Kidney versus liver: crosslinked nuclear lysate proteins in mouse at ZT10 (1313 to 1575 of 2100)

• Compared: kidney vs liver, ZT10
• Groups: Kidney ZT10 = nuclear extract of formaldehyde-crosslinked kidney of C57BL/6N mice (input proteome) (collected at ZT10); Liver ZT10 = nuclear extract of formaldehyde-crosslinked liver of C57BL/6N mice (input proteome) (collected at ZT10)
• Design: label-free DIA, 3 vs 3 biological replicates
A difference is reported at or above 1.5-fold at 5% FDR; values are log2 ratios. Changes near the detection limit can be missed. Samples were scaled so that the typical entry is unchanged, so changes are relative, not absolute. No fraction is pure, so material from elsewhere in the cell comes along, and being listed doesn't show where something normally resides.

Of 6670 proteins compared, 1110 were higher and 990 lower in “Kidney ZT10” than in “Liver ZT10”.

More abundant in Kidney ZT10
gene	log2_ratio	same_direction_in
Lpl	+1.4	3/3
Ndufa11	+1.4	3/3
Pygb	+1.4	3/3
Trappc2l	+1.4	3/3
Krt19	+1.4	3/3
Eml2	+1.4	3/3
Trim47	+1.4	3/3
Efemp1	+1.4	3/3
Dnajc5	+1.4	3/3
Tpmt	+1.4	3/3
Snx4	+1.4	3/3
Ppp1cc	+1.4	3/3
Tfrc	+1.4	3/3
Gng12	+1.4	3/3
Acy1	+1.4	3/3
Trappc4	+1.4	3/3
Mgat5	+1.4	3/3
Vipas39	+1.4	3/3
Rps6ka1	+1.4	3/3
Uqcc1	+1.4	3/3
Exoc3	+1.4	3/3
Arhgdia	+1.4	3/3
Itgav	+1.4	3/3
Nt5c3b	+1.4	3/3
Patj	+1.4	3/3
Vps50	+1.4	3/3
Avl9	+1.4	3/3
Acot7	+1.4	3/3
Tbc1d23	+1.4	3/3
Glg1	+1.4	3/3
Gnai2	+1.3	3/3
Pacs1	+1.3	3/3
Gtpbp3	+1.3	3/3
Bpnt1	+1.3	3/3
Tbc1d14	+1.3	3/3
Acot2	+1.3	3/3
Dars2	+1.3	3/3
Ralgapb	+1.3	3/3
Dnajc10	+1.3	3/3
Nbeal1	+1.3	3/3
Rabl6	+1.3	3/3
Myo1c	+1.3	3/3
Nudt16l1	+1.3	3/3
Tns1	+1.3	3/3
Lman2l	+1.3	3/3
Pfkm	+1.3	3/3
Pck1	+1.3	3/3
Dnaja4	+1.3	3/3
Tor3a	+1.3	3/3
Reep5	+1.3	3/3
Gatb	+1.3	3/3
Slfn5	+1.3	3/3
Gnb2	+1.3	3/3
Nck2	+1.3	3/3
Sgk2	+1.3	3/3
Septin11	+1.3	3/3
Rab35	+1.3	3/3
Csad	+1.3	3/3
Ssh3	+1.3	3/3
Angel2	+1.3	3/3
Galk2	+1.3	3/3
Mpv17	+1.3	3/3
Lamb2	+1.3	3/3
Gna11	+1.3	3/3
Snx1	+1.3	3/3
Pepd	+1.3	3/3
Hars2	+1.3	3/3
Isoc2a	+1.3	3/3
Rala	+1.3	3/3
Kif16b	+1.3	3/3
Slc9a6	+1.3	3/3
Snx7	+1.3	3/3
Tpk1	+1.3	3/3
Ndufa13	+1.3	3/3
Exoc5	+1.3	3/3
Abitram	+1.3	3/3
Plcb1	+1.3	3/3
Selenot	+1.3	3/3
Rfx1	+1.3	3/3
Ehd1	+1.3	3/3
Cox7b	+1.3	3/3
Serhl	+1.3	3/3
Ocrl	+1.3	3/3
Arhgef28	+1.2	3/3
Frk	+1.2	3/3
0610009B22Rik	+1.2	3/3
Myh11	+1.2	3/3
Tax1bp1	+1.2	3/3
Hykk	+1.2	3/3
Mterf3	+1.2	3/3
Polr3a	+1.2	3/3
Rbbp9	+1.2	3/3
Cacna1a	+1.2	3/3
Hycc2	+1.2	3/3
Niban1	+1.2	3/3
Gnpat	+1.2	3/3
Dennd6a	+1.2	2/2
Atp2b4	+1.2	3/3
Actr10	+1.2	3/3
Csnk1g3	+1.2	3/3
Ctps1	+1.2	3/3
Gucy1a2	+1.2	3/3
Vps33b	+1.2	3/3
Lmcd1	+1.2	3/3
Ndufa9	+1.2	3/3
Abhd10	+1.2	3/3
Rab22a	+1.2	3/3
Ap3s2	+1.2	3/3
Pdlim7	+1.2	3/3
Heatr5b	+1.2	3/3
Vps29	+1.2	3/3
Uxs1	+1.2	3/3
Lamc1	+1.2	3/3
Npepps	+1.2	3/3
Ttc7b	+1.2	3/3
Acot13	+1.2	3/3
Prmt3	+1.2	3/3
Spg21	+1.2	3/3
Map4k2	+1.2	3/3
Rab11b	+1.2	3/3
Aspn	+1.2	3/3
Usp12	+1.2	3/3
Rab21	+1.2	3/3
Tmem102	+1.2	3/3
Nxt2	+1.2	3/3
Prkcz	+1.2	3/3
Ralgapa2	+1.2	3/3
Idh2	+1.2	3/3
Ldhd	+1.2	3/3
Anxa2	+1.2	3/3
Gsdme	+1.2	3/3

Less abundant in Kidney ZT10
symbol	log2_ratio	same_direction_in
Tppp	-1.4	3/3
Htatip2	-1.4	3/3
Acot3	-1.4	3/3
Qdpr	-1.4	3/3
Pah	-1.4	3/3
Cars1	-1.4	3/3
Ece1	-1.4	3/3
Ppan	-1.4	3/3
Tbl2	-1.4	3/3
Pitpnb	-1.4	3/3
Pym1	-1.4	3/3
Nhp2	-1.4	3/3
Nfib	-1.4	3/3
Tor1aip2	-1.4	3/3
Rps19	-1.4	3/3
Ahsa1	-1.4	3/3
Ddx51	-1.4	2/2
Ddt	-1.3	3/3
Pa2g4	-1.3	3/3
Mpeg1	-1.3	2/2
P4hb	-1.3	3/3
Pabpc4	-1.3	3/3
Pld4	-1.3	2/2
Mocs2	-1.3	3/3
Larp4	-1.3	3/3
Galt	-1.3	3/3
Rpp25l	-1.3	3/3
Atl2	-1.3	3/3
Rps25	-1.3	3/3
Spcs3	-1.3	3/3
Nr3c1	-1.3	3/3
Rab9a	-1.3	3/3
Cpq	-1.3	3/3
Eif4g1	-1.3	3/3
Rps20	-1.3	3/3
Casp3	-1.3	3/3
Lyar	-1.3	3/3
Eif1ax	-1.3	3/3
Lifr	-1.3	3/3
Mtdh	-1.3	3/3
Aars1	-1.3	3/3
Habp4	-1.3	3/3
Copz1	-1.3	3/3
Mpst	-1.3	3/3
Erc1	-1.3	3/3
Riok1	-1.3	3/3
Hspa5	-1.3	3/3
Heatr1	-1.3	3/3
Npm1	-1.3	3/3
Ccdc25	-1.3	3/3
Acp1	-1.3	3/3
Use1	-1.3	3/3
Rpl19	-1.3	3/3
Gng5	-1.3	3/3
F2	-1.3	3/3
Rad23b	-1.3	3/3
Eci2	-1.3	3/3
Ppp6r2	-1.3	3/3
Ubxn4	-1.3	3/3
Gbp6	-1.3	3/3
Pm20d1	-1.3	3/3
Mbl1	-1.3	3/3
Gm17949	-1.3	3/3
Plin3	-1.3	3/3
Trip4	-1.3	3/3
Hagh	-1.3	3/3
Cdk5rap3	-1.3	3/3
Mib1	-1.3	3/3
Xiap	-1.3	2/2
Ascc2	-1.3	3/3
Tom1l1	-1.3	3/3
Akap8l	-1.3	3/3
Inpp1	-1.3	3/3
Ppfibp2	-1.3	3/3
Mavs	-1.3	3/3
Rrp7a	-1.3	3/3
Zfp36l1	-1.3	3/3
Txnl1	-1.3	3/3
Naa16	-1.3	3/3
Grb14	-1.3	3/3
Psme2	-1.3	3/3
Enpp1	-1.3	3/3
Pes1	-1.3	3/3
Ilrun	-1.3	3/3
Dcaf13	-1.3	3/3
Lin7a	-1.2	3/3
Ell	-1.2	3/3
Znf622	-1.2	2/2
Lurap1l	-1.2	3/3
Trafd1	-1.2	3/3
Dnaja1	-1.2	3/3
Btf3	-1.2	3/3
Dnttip2	-1.2	3/3
Adgrl2	-1.2	3/3
Spart	-1.2	3/3
Rps17	-1.2	3/3
Tf	-1.2	3/3
Ppid	-1.2	3/3
Fgb	-1.2	3/3
Nktr	-1.2	3/3
Pbld1	-1.2	3/3
Fdx2	-1.2	3/3
Ccdc97	-1.2	3/3
Txndc15	-1.2	3/3
Kmt2b	-1.2	2/2
Ciao2a	-1.2	2/2
Ociad2	-1.2	3/3
Qprt	-1.2	3/3
Mat2a	-1.2	3/3
Dnajb2	-1.2	3/3
Pank2	-1.2	3/3
Arfgef3	-1.2	2/2
Slc20a2	-1.2	3/3
Acta1	-1.2	3/3
Serpina1d	-1.2	3/3
Pabpc1	-1.2	3/3
Wdr89	-1.2	3/3
Hmbs	-1.2	3/3
Magi2	-1.2	3/3
Mpdz	-1.2	3/3
Ebna1bp2	-1.2	3/3
Noc4l	-1.2	3/3
Rps10	-1.2	3/3
Rps3a	-1.2	3/3
Pdcd11	-1.2	3/3
Herpud2	-1.2	3/3
Znf281	-1.2	3/3
Fgg	-1.2	3/3
Nans	-1.2	3/3
Irs1	-1.2	3/3
Rps13	-1.2	3/3
Krcc1	-1.2	2/2